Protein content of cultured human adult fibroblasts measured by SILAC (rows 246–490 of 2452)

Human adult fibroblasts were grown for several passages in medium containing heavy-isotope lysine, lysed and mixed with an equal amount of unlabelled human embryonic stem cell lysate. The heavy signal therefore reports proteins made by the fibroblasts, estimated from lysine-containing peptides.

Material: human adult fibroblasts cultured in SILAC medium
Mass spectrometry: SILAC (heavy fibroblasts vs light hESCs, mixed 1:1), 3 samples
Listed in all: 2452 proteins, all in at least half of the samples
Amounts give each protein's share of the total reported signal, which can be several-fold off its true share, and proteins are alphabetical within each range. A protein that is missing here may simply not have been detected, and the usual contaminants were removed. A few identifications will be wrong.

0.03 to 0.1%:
ACLY – ATP-citrate synthase
ACO2 – Aconitate hydratase, mitochondrial
ACSL3 – Fatty acid CoA ligase Acsl3
ALDH18A1 – Delta-1-pyrroline-5-carboxylate synthase
AP2M1 – AP-2 complex subunit mu
ARF1/ARF3 – ADP-ribosylation factor 1
ARF4 – ADP-ribosylation factor 4
ARHGDIA – Rho GDP-dissociation inhibitor 1
ARPC1B – Actin-related protein 2/3 complex subunit 1B
ATP5PB – ATP synthase peripheral stalk subunit b, mitochondrial
CAND1 – Cullin-associated NEDD8-dissociated protein 1
CAPZB – F-actin-capping protein subunit beta
CCT5 – T-complex protein 1 subunit epsilon
CCT8 – T-complex protein 1 subunit theta
CD109 – CD109 antigen
CLIC1 – Chloride intracellular channel protein 1
COPB1 – Coatomer subunit beta
COPB2 – Coatomer subunit beta'
COPG1 – Coatomer subunit gamma-1
CSRP1 – Cysteine and glycine-rich protein 1
CTSD – Cathepsin D
DDX1 – ATP-dependent RNA helicase DDX1
DDX17 – Probable ATP-dependent RNA helicase DDX17
DDX21 – Nucleolar RNA helicase 2
DDX5 – Probable ATP-dependent RNA helicase DDX5
DPYSL2 – Dihydropyrimidinase-related protein 2
EIF2S3/EIF2S3B – Eukaryotic translation initiation factor 2 subunit 3
EIF3A – Eukaryotic translation initiation factor 3 subunit A
EIF3B – Eukaryotic translation initiation factor 3 subunit B
EIF3L – Eukaryotic translation initiation factor 3 subunit L
EIF4G1 – Eukaryotic translation initiation factor 4 gamma 1
ELAVL1 – ELAV-like protein 1
EPHX1 – Epoxide hydrolase 1
EPRS1 – Bifunctional glutamate/proline--tRNA ligase
ERP29 – Endoplasmic reticulum resident protein 29
ESYT1 – Extended synaptotagmin-1
EZR – Ezrin
FASN – Fatty acid synthase
FERMT2 – Fermitin family homolog 2
GDI2 – Rab GDP dissociation inhibitor beta
GLG1 – Golgi apparatus protein 1
GLS – Glutaminase kidney isoform, mitochondrial
GPI – Glucose-6-phosphate isomerase
GSTP1 – Glutathione S-transferase P
H2AC6/H2AC25/H2AC4 – Histone H2A type 1-C
H2AZ2/H2AZ1 – Histone H2A.V
HADH – Hydroxyacyl-coenzyme A dehydrogenase, mitochondrial
HK1 – Hexokinase-1
HLA-A – HLA class I histocompatibility antigen, A alpha chain
HM13 – Signal peptide peptidase
HNRNPDL – Heterogeneous nuclear ribonucleoprotein D-like
HNRNPUL2 – Heterogeneous nuclear ribonucleoprotein U-like protein 2
HSP90AB2P – Putative heat shock protein HSP 90-beta 2
HSPA4 – Heat shock 70 kDa protein 4
HYOU1 – Hypoxia up-regulated protein 1
IMMT – MICOS complex subunit MIC60
IMPDH2 – Inosine-5'-monophosphate dehydrogenase 2
IPO7 – Importin-7
ITGAV – Integrin alpha-V
KHDRBS1 – KH domain-containing, RNA-binding, signal transduction-associated protein 1
KTN1 – Kinectin
LAMP1 – Lysosome-associated membrane glycoprotein 1
LDHB – L-lactate dehydrogenase B chain
LIMA1 – LIM domain and actin-binding protein 1
LMAN1 – Protein ERGIC-53
LMNB2 – Lamin-B2
LRP1 – Prolow-density lipoprotein receptor-related protein 1
MGST3 – Glutathione S-transferase 3, mitochondrial
NAP1L1 – Nucleosome assembly protein 1-like 1
NDUFS1 – NADH-ubiquinone oxidoreductase 75 kDa subunit, mitochondrial
NES – Nestin
NIBAN2 – Protein Niban 2
NME2 – Nucleoside diphosphate kinase B
NOMO2/NOMO3 – BOS complex subunit NOMO2
NUP214 – Nuclear pore complex protein Nup214
OGDH – 2-oxoglutarate dehydrogenase complex component E1
PCBP2 – Poly(rC)-binding protein 2
PDLIM1 – PDZ and LIM domain protein 1
PDLIM7 – PDZ and LIM domain protein 7
PFKP – ATP-dependent 6-phosphofructokinase, platelet type
PPP2R1A – Serine/threonine-protein phosphatase 2A 65 kDa regulatory subunit A alpha isoform
PRDX3 – Thioredoxin-dependent peroxide reductase, mitochondrial
PRDX4 – Peroxiredoxin-4
PRMT1 – Protein arginine N-methyltransferase 1
PRPF8 – Pre-mRNA-processing-splicing factor 8
RAB11B/RAB11A – Ras-related protein Rab-11B
RAB14 – Ras-related protein Rab-14
RAB3B – Ras-related protein Rab-3B
RAB5C – Ras-related protein Rab-5C
RAB7A – Ras-related protein Rab-7a
RBBP4 – Histone-binding protein RBBP4
RBMX – RNA-binding motif protein, X chromosome
RECQL – ATP-dependent DNA helicase Q1
RPL10 – Large ribosomal subunit protein uL16
RPL12 – Large ribosomal subunit protein uL11
RPL23 – Large ribosomal subunit protein uL14
RPL27A – Large ribosomal subunit protein uL15
RPL32 – Large ribosomal subunit protein eL32
RPL35 – Large ribosomal subunit protein uL29
RPL8 – Large ribosomal subunit protein uL2
RPL9 – Large ribosomal subunit protein uL6
RPS15A – Small ribosomal subunit protein uS8
RPS17 – Small ribosomal subunit protein eS17
RPS24 – Small ribosomal subunit protein eS24
RPS25 – Small ribosomal subunit protein eS25
RPS6 – Small ribosomal subunit protein eS6
RTCB – RNA-splicing ligase RtcB homolog
S100A10 – Protein S100-A10
SEPTIN2 – Septin-2
SEPTIN7 – Septin-7
SEPTIN9 – Septin-9
SF3B1 – Splicing factor 3B subunit 1
SHMT2 – Serine hydroxymethyltransferase, mitochondrial
SLC25A5 – ADP/ATP translocase 2
SLC3A2 – Amino acid transporter heavy chain SLC3A2
SNRNP200 – U5 small nuclear ribonucleoprotein 200 kDa helicase
SNRPD1 – Small nuclear ribonucleoprotein Sm D1
STRAP – Serine-threonine kinase receptor-associated protein
STT3A – Dolichyl-diphosphooligosaccharide--protein glycosyltransferase subunit STT3A
TALDO1 – Transaldolase
TFRC – Transferrin receptor protein 1
THY1 – Thy-1 membrane glycoprotein
TMED10 – Transmembrane emp24 domain-containing protein 10
U2AF2 – Splicing factor U2AF 65 kDa subunit
VAPA – Vesicle-associated membrane protein-associated protein A
VDAC3 – Non-selective voltage-gated ion channel VDAC3
XPO1 – Exportin-1
YWHAH – 14-3-3 protein eta

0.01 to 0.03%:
ACAA2 – 3-ketoacyl-CoA thiolase, mitochondrial
ALDH1B1 – Aldehyde dehydrogenase X, mitochondrial
ALDH7A1 – Alpha-aminoadipic semialdehyde dehydrogenase
AP2A2 – AP-2 complex subunit alpha-2
APMAP – Adipocyte plasma membrane-associated protein
ATIC – Bifunctional purine biosynthesis protein ATIC
ATP5F1C – ATP synthase F(1) complex subunit gamma, mitochondrial
B2M – Beta-2-microglobulin
BCAP31 – B-cell receptor-associated protein 31
BSG – Basigin
CACYBP – Calcyclin-binding protein
CAPRIN1 – Caprin-1
CAPZA1 – F-actin-capping protein subunit alpha-1
CAVIN3 – Caveolae-associated protein 3
CBX3 – Chromobox protein homolog 3
CD59 – CD59 glycoprotein
CDC42 – Cell division control protein 42 homolog
CDH2 – Cadherin-2
CNN1 – Calponin-1
CNN2 – Calponin-2
COL1A2 – Collagen alpha-2(I) chain
COL6A2 – Collagen alpha-2(VI) chain
COX5A – Cytochrome c oxidase subunit 5A, mitochondrial
CRIP2 – Cysteine-rich protein 2
CS – Citrate synthase, mitochondrial
CTNNB1 – Catenin beta-1
CTSA – Lysosomal protective protein
DBN1 – Drebrin
DDB1 – DNA damage-binding protein 1
DDX3X – ATP-dependent RNA helicase DDX3X
DHX15 – ATP-dependent RNA helicase DHX15
DYNLL1 – Dynein light chain 1, cytoplasmic
ECI2 – Enoyl-CoA delta isomerase 2
EFTUD2 – 116 kDa U5 small nuclear ribonucleoprotein component
EIF3D – Eukaryotic translation initiation factor 3 subunit D
EIF3H – Eukaryotic translation initiation factor 3 subunit H
EIF3M – Eukaryotic translation initiation factor 3 subunit M
ERO1A – ERO1-like protein alpha
ETFA – Electron transfer flavoprotein subunit alpha, mitochondrial
FH – Fumarate hydratase, mitochondrial
FHL2 – Four and a half LIM domains protein 2
FUS – RNA-binding protein FUS
FXR1 – RNA-binding protein FXR1
G3BP1 – Ras GTPase-activating protein-binding protein 1
GCN1 – Stalled ribosome sensor GCN1
HADHB – Trifunctional enzyme subunit beta, mitochondrial
HNRNPA0 – Heterogeneous nuclear ribonucleoprotein A0
HNRNPF – Heterogeneous nuclear ribonucleoprotein F
HP1BP3 – Heterochromatin protein 1-binding protein 3
HSD17B12 – Very-long-chain 3-oxoacyl-CoA reductase
HSD17B4 – Peroxisomal multifunctional enzyme type 2
HSPE1 – 10 kDa heat shock protein, mitochondrial
IARS1 – Isoleucine--tRNA ligase, cytoplasmic
KIF5B – Kinesin-1 heavy chain
LMAN2 – Vesicular integral-membrane protein VIP36
MGST1 – Microsomal glutathione S-transferase 1
MRC2 – C-type mannose receptor 2
MYDGF – Myeloid-derived growth factor
MYH10 – Myosin-10
NACA – Nascent polypeptide-associated complex subunit alpha
NARS1 – Asparagine--tRNA ligase, cytoplasmic
NCEH1 – Neutral cholesterol ester hydrolase 1
NONO – Non-POU domain-containing octamer-binding protein
OAT – Ornithine aminotransferase, mitochondrial
PCNA – Proliferating cell nuclear antigen
PDCD6IP – Programmed cell death 6-interacting protein
PICALM – Phosphatidylinositol-binding clathrin assembly protein
PITRM1 – Presequence protease, mitochondrial
PLOD2 – Procollagen-lysine,2-oxoglutarate 5-dioxygenase 2
PODXL – Podocalyxin
PRDX5 – Peroxiredoxin-5, mitochondrial
PRPF19 – Pre-mRNA-processing factor 19
PSMC2 – 26S proteasome regulatory subunit 7
PSMD1 – 26S proteasome non-ATPase regulatory subunit 1
PSMD11 – 26S proteasome non-ATPase regulatory subunit 11
PSMD2 – 26S proteasome non-ATPase regulatory subunit 2
QARS1 – Glutamine--tRNA ligase
RAB1A – Ras-related protein Rab-1A
RAC1/RAC3 – Ras-related C3 botulinum toxin substrate 1
RARS1 – Arginine--tRNA ligase, cytoplasmic
RPL14 – Large ribosomal subunit protein eL14
RPL18A – Large ribosomal subunit protein eL20
RPL23A – Large ribosomal subunit protein uL23
RPL27 – Large ribosomal subunit protein eL27
RPL30 – Large ribosomal subunit protein eL30
RPL31 – Large ribosomal subunit protein eL31
RPL37A – Large ribosomal subunit protein eL43
RPS10/RPS10P5 – Small ribosomal subunit protein eS10
RPS14 – Small ribosomal subunit protein uS11
RPS18 – Small ribosomal subunit protein uS13
RPS20 – Small ribosomal subunit protein uS10
RPS26/RPS26P11 – Small ribosomal subunit protein eS26
RPS9 – Small ribosomal subunit protein uS4
S100A11 – Protein S100-A11
SAFB – Scaffold attachment factor B1
SAR1A – Small COPII coat GTPase SAR1A
SEPTIN11 – Septin-11
SNRPD2 – Small nuclear ribonucleoprotein Sm D2
SUN2 – SUN domain-containing protein 2
SUPT16H – FACT complex subunit SPT16
TECR – Very-long-chain enoyl-CoA reductase
THBS1 – Thrombospondin-1
TICAM2/TMED7 – TIR domain-containing adapter molecule 2
TMED9 – Transmembrane emp24 domain-containing protein 9
TMEM43 – Transmembrane protein 43
TNPO1 – Transportin-1
TOP2A – DNA topoisomerase 2-alpha
TPR – Nucleoprotein TPR
TRIM4 – E3 ubiquitin-protein ligase TRIM4
TUBA1A – Tubulin alpha-1A chain
UPF1 – Regulator of nonsense transcripts 1
UQCRC1 – Cytochrome b-c1 complex subunit 1, mitochondrial
UTRN – Utrophin
VARS1 – Valine--tRNA ligase
YBX1 – Y-box-binding protein 1
YWHAB – 14-3-3 protein beta/alpha
YWHAG – 14-3-3 protein gamma